== EEF1D (Elongation factor 1-delta) in Bos taurus ==

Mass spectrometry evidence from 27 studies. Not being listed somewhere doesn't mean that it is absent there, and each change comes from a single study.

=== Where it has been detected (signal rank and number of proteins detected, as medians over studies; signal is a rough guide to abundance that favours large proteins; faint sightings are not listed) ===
8-12 cell embryo; no. 67 of 1600 (1 study)
4-6 cell embryo; no. 85 of 1600 (1 study)
embryo; no. 94 of 1700 (1 study)
testis; no. 180 of 4400 (1 study)
myoblasts; no. 190 of 4800 (1 study)
endometrial epithelial cells; no. 130 of 1700 (1 study)
corpus luteum; no. 140 of 1700 (1 study)
submandibular gland; no. 180 of 3100 (1 study)
blastocyst; no. 160 of 2000 (1 study)
oocytes; no. 100 of 700 (2 studies, 65 to 140)
MDBK cells (Bos taurus with Caprine alphaherpesvirus 1); no. 220 of 3100 (1 study)
cumulus cells; no. 190 of 2100 (1 study)
MDBK cells; no. 230 of 3100 (1 study)
granulosa cells; no. 340 of 4100 (1 study)
foodcrust; no. 110 of 230 (1 study)
arcuate nucleus; no. 510 of 4300 (1 study)
anterior pituitary; no. 510 of 3800 (1 study)
skeletal muscle; no. 300 of 940 (1 study)
rumen epithelium; no. 590 of 3000 (1 study)
milk somatic cells; no. 540 of 1500 (1 study)
kidney; no. 1100 of 5200 (1 study)
longissimus thoracis muscle; no. 380 of 600 (1 study)
liver; no. 500 of 720 (1 study)

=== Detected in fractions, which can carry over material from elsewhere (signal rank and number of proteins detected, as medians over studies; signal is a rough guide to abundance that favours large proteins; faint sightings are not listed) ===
endometrium, decellularized extracellular matrix; no. 120 of 1900 (1 study)
oviduct, decellularized extracellular matrix; no. 180 of 2500 (1 study)
ovarian cortex, decellularized extracellular matrix; no. 160 of 1900 (1 study)
ovarian medulla, decellularized extracellular matrix; no. 180 of 2200 (1 study)
BL20 cells, extracellular vesicles (Bos taurus with Theileria annulata); no. 180 of 810 (1 study)
lens cortex, soluble fraction; no. 200 of 710 (1 study)
heart, mitochondria; no. 610 of 3500 (1 study)

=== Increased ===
TNFα/IL-6/sIL-6R cytokines vs untreated, in culture medium of knee articular cartilage explants from 1-2-week-old calves: 2.6× (n=3)
injury plus cytokines vs untreated, in culture medium of knee articular cartilage explants from 1-2-week-old calves: 4× (n=3)
heat inactivation after EV depletion vs heat inactivation before EV depletion, in small extracellular vesicles isolated by ultracentrifugation from foetal bovine serum: 1.9× (n=3)

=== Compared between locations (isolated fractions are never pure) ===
outer cortex region 1 vs outer cortex region 2, in insoluble fraction of lens cortex fiber cells from bovine lenses: 3× higher (n=4)